Danio rerio F-box protein 44 (fbxo44)

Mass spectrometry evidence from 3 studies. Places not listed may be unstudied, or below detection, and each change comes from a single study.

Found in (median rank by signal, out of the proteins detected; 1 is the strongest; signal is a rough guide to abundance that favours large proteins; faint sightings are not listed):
  larva	rank 3500 of 6000 (1 study)
  atrium	rank 3600 of 5300 (1 study)
  embryo	rank 5300 of 7700 (1 study)